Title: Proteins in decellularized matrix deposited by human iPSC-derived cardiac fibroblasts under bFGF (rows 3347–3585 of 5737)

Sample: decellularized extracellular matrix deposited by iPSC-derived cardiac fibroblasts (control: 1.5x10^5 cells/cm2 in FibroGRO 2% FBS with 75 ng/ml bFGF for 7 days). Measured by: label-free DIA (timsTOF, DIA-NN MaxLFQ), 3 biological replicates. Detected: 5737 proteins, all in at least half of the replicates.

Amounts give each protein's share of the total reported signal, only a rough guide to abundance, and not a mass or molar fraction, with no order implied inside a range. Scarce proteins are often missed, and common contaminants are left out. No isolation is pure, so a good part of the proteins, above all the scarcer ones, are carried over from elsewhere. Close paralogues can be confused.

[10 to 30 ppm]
AAMDC (Mth938 domain-containing protein) [Q9H7C9]: annotated in: cytoplasm; ABCC1 (Multidrug resistance-associated protein 1) [P33527]: annotated in: cell membrane and basolateral cell membrane; ABCC4 (ATP-binding cassette sub-family C member 4) [O15439]: annotated in: basolateral cell membrane and apical cell membrane; ABHD16A (Phosphatidylserine lipase ABHD16A) [O95870]: annotated in: membrane; ACBD5 (Acyl-CoA-binding domain-containing protein 5) [Q5T8D3]: annotated in: peroxisome; ACD (Adrenocortical dysplasia protein homolog) [Q96AP0]: annotated in: nucleus and chromosome; ACSL1 (Long-chain-fatty-acid--CoA ligase 1) [P33121]: annotated in: mitochondrion and peroxisome; ADAMTS15 (A disintegrin and metalloproteinase with thrombospondin motifs 15) [Q8TE58]: annotated in: secreted and extracellular space; ADARB1 (Double-stranded RNA-specific editase 1) [P78563]: annotated in: nucleus and nucleolus; ADGRE5 (Adhesion G protein-coupled receptor E5) [P48960]: annotated in: cell membrane and secreted; ADM2 (Protein ADM2) [Q7Z4H4]: annotated in: secreted; ADSS2 (Adenylosuccinate synthetase isozyme 2) [P30520]: annotated in: cytoplasm and mitochondrion.
AFDN (Afadin) [P55196]: annotated in: cell junction and adherens junction; AGPAT1 (1-acyl-sn-glycerol-3-phosphate acyltransferase alpha) [Q99943]: annotated in: endoplasmic reticulum; AGPAT3 (1-acyl-sn-glycerol-3-phosphate acyltransferase gamma) [Q9NRZ7]: annotated in: endoplasmic reticulum and nucleus; AKAP13 (A-kinase anchor protein 13) [Q12802]: annotated in: cytoplasm and cytosol; ALDH6A1 (Methylmalonate-semialdehyde/malonate-semialdehyde dehydrogenase [acylating], mitochondrial) [Q02252]: annotated in: mitochondrion; ALDOB (Fructose-bisphosphate aldolase B) [P05062]: annotated in: cytoplasm and cytosol; ANAPC10 (Anaphase-promoting complex subunit 10) [Q9UM13]; ANAPC7 (Anaphase-promoting complex subunit 7) [Q9UJX3]: annotated in: cytoplasm and cytoskeleton; ANKZF1 (tRNA endonuclease ANKZF1) [Q9H8Y5]: annotated in: cytoplasm; ANLN (Anillin) [Q9NQW6]: annotated in: nucleus and cytoplasm; AP1S1 (AP-1 complex subunit sigma-1A) [P61966]: annotated in: Golgi and cytoplasmic vesicle membrane; APEH (Acylamino-acid-releasing enzyme) [P13798]: annotated in: cytoplasm.
ARHGEF28 (Rho guanine nucleotide exchange factor 28) [Q8N1W1]: annotated in: cytoplasm and cell membrane; ARID2 (AT-rich interactive domain-containing protein 2) [Q68CP9]: annotated in: nucleus; ATF7IP (Activating transcription factor 7-interacting protein 1) [Q6VMQ6]: annotated in: nucleus; ATG4B (Cysteine protease ATG4B) [Q9Y4P1]: annotated in: cytoplasm and cytosol; AUH (Methylglutaconyl-CoA hydratase, mitochondrial) [Q13825]: annotated in: mitochondrion; BAZ2A (Bromodomain adjacent to zinc finger domain protein 2A) [Q9UIF9]: annotated in: nucleus and nucleolus; C11orf68 (UPF0696 protein C11orf68) [Q9H3H3]; CARS2 (Probable cysteine--tRNA ligase, mitochondrial) [Q9HA77]: annotated in: mitochondrion; CCBE1 (Collagen and calcium-binding EGF domain-containing protein 1) [Q6UXH8]: annotated in: secreted; CCDC59 (Thyroid transcription factor 1-associated protein 26) [Q9P031]: annotated in: nucleus; CD248 (Endosialin) [Q9HCU0]: annotated in: membrane; CDKN1A (Cyclin-dependent kinase inhibitor 1) [P38936]: annotated in: cytoplasm and nucleus.
CEBPD (CCAAT/enhancer-binding protein delta) [P49716]: annotated in: nucleus; CENPQ (Centromere protein Q) [Q7L2Z9]: annotated in: nucleus and chromosome; CEP43 (Centrosomal protein 43) [O95684]: annotated in: cytoplasm and cytoskeleton; CFI (Complement factor I) [P05156]: annotated in: secreted and extracellular space; CFL2 (Cofilin-2) [Q9Y281]: annotated in: nucleus and cytoplasm; CHMP2B (Charged multivesicular body protein 2b) [Q9UQN3]: annotated in: cytoplasm and cytosol; CLN6 (Ceroid-lipofuscinosis neuronal protein 6) [Q9NWW5]: annotated in: endoplasmic reticulum; CLU (Clusterin) [P10909]: annotated in: secreted and cytoplasm; CMTR1 (Cap-specific mRNA (nucleoside-2'-O-)-methyltransferase 1) [Q8N1G2]: annotated in: nucleus; COG6 (Conserved oligomeric Golgi complex subunit 6) [Q9Y2V7]: annotated in: Golgi; COMP (Cartilage oligomeric matrix protein) [P49747]: annotated in: secreted and extracellular space; CPOX (Oxygen-dependent coproporphyrinogen-III oxidase, mitochondrial) [P36551]: annotated in: mitochondrion.
CPSF4 (Cleavage and polyadenylation specificity factor subunit 4) [O95639]: annotated in: nucleus; CRIM1 (Cysteine-rich motor neuron 1 protein) [Q9NZV1]: annotated in: secreted and cell membrane; CTCF (Transcriptional repressor CTCF) [P49711]: annotated in: nucleus and nucleoplasm; CTSA (Lysosomal protective protein) [P10619]: annotated in: lysosome; CTSK (Cathepsin K) [P43235]: annotated in: lysosome and secreted; DCBLD1 (Discoidin, CUB and LCCL domain-containing protein 1) [Q8N8Z6]: annotated in: membrane; DCBLD2 (Discoidin, CUB and LCCL domain-containing protein 2) [Q96PD2]: annotated in: membrane; DCXR (L-xylulose reductase) [Q7Z4W1]: annotated in: membrane; DDX3Y (ATP-dependent RNA helicase DDX3Y) [O15523]: annotated in: cytoplasm and nucleus; DENND10 (DENN domain-containing protein 10) [Q8TCE6]: annotated in: late endosome; DENND2B (DENN domain-containing protein 2B) [P78524]: annotated in: cytoplasm and cell cortex; DGAT1 (Diacylglycerol O-acyltransferase 1) [O75907]: annotated in: endoplasmic reticulum.
DHX8 (ATP-dependent RNA helicase DHX8) [Q14562]: annotated in: nucleus; DLC1 (Rho GTPase-activating protein 7) [Q96QB1]: annotated in: cytoplasm and cell junction; DNAJC16 (DnaJ homolog subfamily C member 16) [Q9Y2G8]: annotated in: endoplasmic reticulum; DNMBP (Dynamin-binding protein) [Q6XZF7]: annotated in: cytoplasm and Golgi; DTX3L (E3 ubiquitin-protein ligase DTX3L) [Q8TDB6]: annotated in: cytoplasm and nucleus; DTYMK (Thymidylate kinase) [P23919]; DUSP11 (RNA/RNP complex-1-interacting phosphatase) [O75319]: annotated in: nucleus; EIF4A2 (Eukaryotic initiation factor 4A-II) [Q14240]; ENPP1 (Ectonucleotide pyrophosphatase/phosphodiesterase family member 1) [P22413]: annotated in: cell membrane and basolateral cell membrane; ERGIC3 (Endoplasmic reticulum-Golgi intermediate compartment protein 3) [Q9Y282]: annotated in: endoplasmic reticulum and Golgi; ERI1 (3'-5' exoribonuclease 1) [Q8IV48]: annotated in: cytoplasm and nucleus; ERO1A (ERO1-like protein alpha) [Q96HE7]: annotated in: endoplasmic reticulum and Golgi.
ETFB (Electron transfer flavoprotein subunit beta) [P38117]: annotated in: mitochondrion; EXOC8 (Exocyst complex component 8) [Q8IYI6]: annotated in: cytoplasm and perinuclear region; FAM114A1 (Protein NOXP20) [Q8IWE2]: annotated in: cytoplasm; FAM32A (Protein FAM32A) [Q9Y421]: annotated in: nucleus; FBXO28 (F-box only protein 28) [Q9NVF7]: annotated in: chromosome and centromere; FGFRL1 (Fibroblast growth factor receptor-like 1) [Q8N441]: annotated in: membrane; FNTA (Protein farnesyltransferase/geranylgeranyltransferase type-1 subunit alpha) [P49354]; FSTL1 (Follistatin-related protein 1) [Q12841]: annotated in: secreted; GAK (Cyclin-G-associated kinase) [O14976]: annotated in: cytoplasm and perinuclear region; GALC (Galactocerebrosidase) [P54803]: annotated in: lysosome; GFM1 (Elongation factor G, mitochondrial) [Q96RP9]: annotated in: mitochondrion; GNPAT (Dihydroxyacetone phosphate acyltransferase) [O15228]: annotated in: peroxisome.
GPC6 (Glypican-6) [Q9Y625]: annotated in: cell membrane and secreted; GPKOW (G-patch domain and KOW motifs-containing protein) [Q92917]: annotated in: nucleus; GPR176 (G-protein coupled receptor 176) [Q14439]: annotated in: cell membrane; GSTM2 (Glutathione S-transferase Mu 2) [P28161]: annotated in: cytoplasm; GTF3C3 (General transcription factor 3C polypeptide 3) [Q9Y5Q9]: annotated in: nucleus; HDHD2 (Haloacid dehalogenase-like hydrolase domain-containing protein 2) [Q9H0R4]; HECTD1 (E3 ubiquitin-protein ligase HECTD1) [Q9ULT8]; HGD (Homogentisate 1,2-dioxygenase) [Q93099]; HGS (Hepatocyte growth factor-regulated tyrosine kinase substrate) [O14964]: annotated in: cytoplasm and early endosome membrane; HMGCS1 (Hydroxymethylglutaryl-CoA synthase, cytoplasmic) [Q01581]: annotated in: cytoplasm; HOMER3 (Homer protein homolog 3) [Q9NSC5]: annotated in: cytoplasm and postsynaptic density; HPS3 (BLOC-2 complex member HPS3) [Q969F9]: annotated in: cytoplasm and cytosol.
HSDL2 (Hydroxysteroid dehydrogenase-like protein 2) [Q6YN16]: annotated in: peroxisome and mitochondrion; HSPBP1 (Hsp70-binding protein 1) [Q9NZL4]; IBTK (Inhibitor of Bruton tyrosine kinase) [Q9P2D0]: annotated in: cytoplasm and membrane; IDH3G (Isocitrate dehydrogenase [NAD] subunit gamma, mitochondrial) [P51553]: annotated in: mitochondrion; IFIT5 (Interferon-induced protein with tetratricopeptide repeats 5) [Q13325]: annotated in: cell projection and ruffle membrane; IGFALS (Insulin-like growth factor-binding protein complex acid labile subunit) [P35858]: annotated in: secreted and extracellular space; IL1RAP (Interleukin-1 receptor accessory protein) [Q9NPH3]: annotated in: cell membrane and secreted; INHBA (Inhibin beta A chain) [P08476]: annotated in: secreted; INTS2 (Integrator complex subunit 2) [Q9H0H0]: annotated in: nucleus and cytoplasm; INTS9 (Integrator complex subunit 9) [Q9NV88]: annotated in: nucleus and cytoplasm; KCTD15 (BTB/POZ domain-containing protein KCTD15) [Q96SI1]: annotated in: nucleus; KLC2 (Kinesin light chain 2) [Q9H0B6]: annotated in: cytoplasm and cytoskeleton.
KNOP1 (Lysine-rich nucleolar protein 1) [Q1ED39]: annotated in: nucleus and nucleolus; KNTC1 (Kinetochore-associated protein 1) [P50748]: annotated in: cytoplasm and nucleus; LIAT1 (Protein LIAT1) [Q6ZQX7]: annotated in: nucleus and nucleolus; LRRC8C (Volume-regulated anion channel subunit LRRC8C) [Q8TDW0]: annotated in: cell membrane and endoplasmic reticulum; LSM6 (U6 snRNA-associated Sm-like protein LSm6) [P62312]: annotated in: cytoplasm and nucleus; MAB21L2 (Protein mab-21-like 2) [Q9Y586]: annotated in: nucleus and cytoplasm; MACO1 (Macoilin) [Q8N5G2]: annotated in: nucleus and cell projection; MACROD1 (ADP-ribose glycohydrolase MACROD1) [Q9BQ69]: annotated in: nucleus; MAP2K4 (Dual specificity mitogen-activated protein kinase kinase 4) [P45985]: annotated in: cytoplasm and nucleus; MAPKAPK2 (MAP kinase-activated protein kinase 2) [P49137]: annotated in: cytoplasm and nucleus; MAT1A (S-adenosylmethionine synthase isoform type-1) [Q00266]; MBD1 (Methyl-CpG-binding domain protein 1) [Q9UIS9]: annotated in: nucleus and chromosome.
MBOAT2 (Membrane-bound glycerophospholipid O-acyltransferase 2) [Q6ZWT7]: annotated in: endoplasmic reticulum; MCM4 (DNA replication licensing factor MCM4) [P33991]: annotated in: nucleus and chromosome; MDN1 (Midasin) [Q9NU22]: annotated in: nucleus and nucleolus; MED12 (Mediator of RNA polymerase II transcription subunit 12) [Q93074]: annotated in: nucleus; MED16 (Mediator of RNA polymerase II transcription subunit 16) [Q9Y2X0]: annotated in: nucleus; MED20 (Mediator of RNA polymerase II transcription subunit 20) [Q9H944]: annotated in: nucleus; MED24 (Mediator of RNA polymerase II transcription subunit 24) [O75448]: annotated in: nucleus; METTL13 (eEF1A lysine and N-terminal methyltransferase) [Q8N6R0]: annotated in: cytoplasm and nucleus; MFN1 (Mitofusin-1) [Q8IWA4]: annotated in: mitochondrion and cytoplasm; MFSD5 (Molybdate-anion transporter) [Q6N075]: annotated in: cell membrane; MGAT2 (Alpha-1,6-mannosyl-glycoprotein 2-beta-N-acetylglucosaminyltransferase) [Q10469]: annotated in: Golgi; MLPH (Melanophilin) [Q9BV36]: annotated in: cytoplasm.
MON2 (Protein MON2 homolog) [Q7Z3U7]: annotated in: early endosome membrane; MRPL42 (Large ribosomal subunit protein mL42) [Q9Y6G3]: annotated in: mitochondrion; MRPS18A (Large ribosomal subunit protein mL66) [Q9NVS2]: annotated in: mitochondrion; MTAP (S-methyl-5'-thioadenosine phosphorylase) [Q13126]: annotated in: cytoplasm and nucleus; MTPN (Myotrophin) [P58546]: annotated in: cytoplasm and nucleus; MYCBP (c-Myc-binding protein) [Q99417]: annotated in: cytoplasm and nucleus; NAE1 (NEDD8-activating enzyme E1 regulatory subunit) [Q13564]: annotated in: cell membrane; NCBP2 (Nuclear cap-binding protein subunit 2) [P52298]: annotated in: nucleus and cytoplasm; NF1 (Neurofibromin) [P21359]: annotated in: nucleus and nucleolus; NFS1 (Cysteine desulfurase) [Q9Y697]: annotated in: mitochondrion and cytoplasm; NIBAN1 (Protein Niban 1) [Q9BZQ8]: annotated in: cytoplasm and membrane; NMNAT1 (Nicotinamide/nicotinic acid mononucleotide adenylyltransferase 1) [Q9HAN9]: annotated in: nucleus.
NSD3 (Histone-lysine N-methyltransferase NSD3) [Q9BZ95]: annotated in: nucleus and chromosome; NUP58 (Nucleoporin p58/p45) [Q9BVL2]: annotated in: nucleus and nuclear pore complex; OAS3 (2'-5'-oligoadenylate synthase 3) [Q9Y6K5]: annotated in: cytoplasm and nucleus; ODR4 (Protein odr-4 homolog) [Q5SWX8]: annotated in: membrane; OGFOD3 (2-oxoglutarate and iron-dependent oxygenase domain-containing protein 3) [Q6PK18]: annotated in: membrane; ORC3 (Origin recognition complex subunit 3) [Q9UBD5]: annotated in: nucleus and chromosome; ORC5 (Origin recognition complex subunit 5) [O43913]: annotated in: nucleus and chromosome; OVCA2 (Esterase OVCA2) [Q8WZ82]; PALS2 (Protein PALS2) [Q9NZW5]: annotated in: membrane; PDRG1 (p53 and DNA damage-regulated protein 1) [Q9NUG6]: annotated in: cytoplasm; PEX3 (Peroxisomal biogenesis factor 3) [P56589]: annotated in: peroxisome; PHF21A (PHD finger protein 21A) [Q96BD5]: annotated in: nucleus.
PHF3 (PHD finger protein 3) [Q92576]; PKD2 (Polycystin-2) [Q13563]: annotated in: cell projection and cilium membrane; PKLR (Pyruvate kinase PKLR) [P30613]; PLAA (Phospholipase A-2-activating protein) [Q9Y263]: annotated in: nucleus and cytoplasm; POC5 (Centrosomal protein POC5) [Q8NA72]: annotated in: cytoplasm and cytoskeleton; POLR2I (DNA-directed RNA polymerase II subunit RPB9) [P36954]: annotated in: nucleus and nucleolus; PPA2 (Inorganic pyrophosphatase 2, mitochondrial) [Q9H2U2]: annotated in: mitochondrion; PPID (Peptidyl-prolyl cis-trans isomerase D) [Q08752]: annotated in: cytoplasm and nucleus; PPIF (Peptidyl-prolyl cis-trans isomerase F, mitochondrial) [P30405]: annotated in: mitochondrion; PPP1R8 (Nuclear inhibitor of protein phosphatase 1) [Q12972]: annotated in: nucleus and cytoplasm; PQBP1 (Polyglutamine-binding protein 1) [O60828]: annotated in: nucleus and cytoplasmic granule; PRKAG1 (5'-AMP-activated protein kinase subunit gamma-1) [P54619].
PRKG1 (cGMP-dependent protein kinase 1) [Q13976]: annotated in: cytoplasm; PRORP (Mitochondrial ribonuclease P catalytic subunit) [O15091]: annotated in: mitochondrion; PRPS2/PRPS1 (Ribose-phosphate pyrophosphokinase 2) [P11908]; PRPSAP1 (Phosphoribosyl pyrophosphate synthase-associated protein 1) [Q14558]; PSAT1 (Phosphoserine aminotransferase) [Q9Y617]; PSME2 (Proteasome activator complex subunit 2) [Q9UL46]; PTP4A1 (Protein tyrosine phosphatase type IVA 1) [Q93096]: annotated in: cell membrane and early endosome; PTPN9 (Tyrosine-protein phosphatase non-receptor type 9) [P43378]: annotated in: cytoplasm; PYGL (Glycogen phosphorylase, liver form) [P06737]: annotated in: cytoplasm and cytosol; PYGM (Glycogen phosphorylase, muscle form) [P11217]; RAB22A (Ras-related protein Rab-22A) [Q9UL26]: annotated in: endosome membrane and cell membrane; RABL6 (Rab-like protein 6) [Q3YEC7]: annotated in: cytoplasm and nucleus.
RASA1 (Ras GTPase-activating protein 1) [P20936]: annotated in: cytoplasm; RBM27 (RNA-binding protein 27) [Q9P2N5]: annotated in: cytoplasm and nucleus; RBM5 (RNA-binding protein 5) [P52756]: annotated in: nucleus; RGS20 (Regulator of G-protein signaling 20) [O76081]: annotated in: membrane and nucleus; RNGTT (mRNA-capping enzyme) [O60942]: annotated in: nucleus; RPP40 (Ribonuclease P protein subunit p40) [O75818]: annotated in: nucleus and nucleolus; SAP130 (Histone deacetylase complex subunit SAP130) [Q9H0E3]: annotated in: nucleus; SARS2 (Serine--tRNA ligase, mitochondrial) [Q9NP81]: annotated in: mitochondrion; SCAMP3 (Secretory carrier-associated membrane protein 3) [O14828]: annotated in: membrane; SEC24B (Protein transport protein Sec24B) [O95487]: annotated in: cytoplasmic vesicle and copii-coated vesicle membrane; SELENOS (Selenoprotein S) [Q9BQE4]: annotated in: endoplasmic reticulum and cytoplasm; SENP1 (Sentrin-specific protease 1) [Q9P0U3]: annotated in: nucleus and cytoplasm.
SENP7 (Sentrin-specific protease 7) [Q9BQF6]: annotated in: cytoplasm; SERINC1 (Serine incorporator 1) [Q9NRX5]: annotated in: endoplasmic reticulum; SFT2D3 (Vesicle transport protein SFT2C) [Q587I9]: annotated in: membrane; SIN3A (Paired amphipathic helix protein Sin3a) [Q96ST3]: annotated in: nucleus and nucleolus; SLC1A4 (Neutral amino acid transporter A) [P43007]: annotated in: membrane and melanosome; SLC30A9 (Proton-coupled zinc antiporter SLC30A9, mitochondrial) [Q6PML9]: annotated in: mitochondrion and nucleus; SLC66A3 (Solute carrier family 66 member 3) [Q8N755]: annotated in: membrane; SMYD3 (Histone-lysine N-methyltransferase SMYD3) [Q9H7B4]: annotated in: cytoplasm and nucleus; SP3 (Transcription factor Sp3) [Q02447]: annotated in: nucleus and pml body; SPRY4 (Protein sprouty homolog 4) [Q9C004]: annotated in: cytoplasm and cell projection; SRSF11 (Serine/arginine-rich splicing factor 11) [Q05519]: annotated in: nucleus; STAT3 (Signal transducer and activator of transcription 3) [P40763]: annotated in: cytoplasm and nucleus.
SUGT1 (Protein SGT1 homolog) [Q9Y2Z0]: annotated in: cytoplasm and nucleus; SULF1 (Extracellular sulfatase Sulf-1) [Q8IWU6]: annotated in: endoplasmic reticulum and Golgi; SYNPO2 (Synaptopodin-2) [Q9UMS6]: annotated in: nucleus and cytoplasm; TACC2 (Transforming acidic coiled-coil-containing protein 2) [O95359]: annotated in: cytoplasm and nucleus; TAF1 (Transcription initiation factor TFIID subunit 1) [P21675]: annotated in: nucleus; TAF4 (Transcription initiation factor TFIID subunit 4) [O00268]: annotated in: nucleus; TAF7 (Transcription initiation factor TFIID subunit 7) [Q15545]: annotated in: nucleus; TBC1D10A (TBC1 domain family member 10A) [Q9BXI6]: annotated in: cell projection and microvillus; TBL1X/TBL1XR1 (F-box-like/WD repeat-containing protein TBL1X) [O60907]: annotated in: nucleus; TCAF2 (TRPM8 channel-associated factor 2) [A6NFQ2]: annotated in: cell membrane; TCF25 (Ribosome quality control complex subunit TCF25) [Q9BQ70]: annotated in: nucleus and cytoplasm; TEAD1 (Transcriptional enhancer factor TEF-1) [P28347]: annotated in: nucleus.
TFB2M (Dimethyladenosine transferase 2, mitochondrial) [Q9H5Q4]: annotated in: mitochondrion; TFCP2 (Alpha-globin transcription factor CP2) [Q12800]: annotated in: nucleus; TMEM41B (Transmembrane protein 41B) [Q5BJD5]: annotated in: endoplasmic reticulum and endomembrane system; TNS1 (Tensin-1) [Q9HBL0]: annotated in: cell surface and cell junction; TOE1 (Target of EGR1 protein 1) [Q96GM8]: annotated in: nucleus and nucleolus; TOR1AIP2 (Torsin-1A-interacting protein 2) [Q8NFQ8]: annotated in: endoplasmic reticulum and nucleus; TST (Thiosulfate sulfurtransferase) [Q16762]: annotated in: mitochondrion; TUT7 (Terminal uridylyltransferase 7) [Q5VYS8]: annotated in: cytoplasm; UBE3C (Ubiquitin-protein ligase E3C) [Q15386]; UBL4A (Ubiquitin-like protein 4A) [P11441]: annotated in: cytoplasm and cytosol; UPF3B (Regulator of nonsense transcripts 3B) [Q9BZI7]: annotated in: nucleus and cytoplasm; USP27X (Ubiquitin carboxyl-terminal hydrolase 27) [A6NNY8]: annotated in: cytoplasm and cytosol.
USP9X (Ubiquitin carboxyl-terminal hydrolase 9X) [Q93008]: annotated in: cytoplasm and cytosol; VPS11 (Vacuolar protein sorting-associated protein 11 homolog) [Q9H270]: annotated in: endosome and late endosome membrane; VPS37C (Vacuolar protein sorting-associated protein 37C) [A5D8V6]: annotated in: late endosome membrane; VRK2 (Serine/threonine-protein kinase VRK2) [Q86Y07]: annotated in: cytoplasm and endoplasmic reticulum; WASHC3 (WASH complex subunit 3) [Q9Y3C0]: annotated in: early endosome; WDR48 (WD repeat-containing protein 48) [Q8TAF3]: annotated in: nucleus and cytoplasm; XPNPEP1 (Xaa-Pro aminopeptidase 1) [Q9NQW7]: annotated in: cytoplasm and cytosol; ZMYM2 (Zinc finger MYM-type protein 2) [Q9UBW7]: annotated in: nucleus; ZNF280C (Zinc finger protein 280C) [Q8ND82]: annotated in: nucleus; ZNF579 (Zinc finger protein 579) [Q8NAF0]: annotated in: nucleus; ZNF592 (Zinc finger protein 592) [Q92610]: annotated in: nucleus.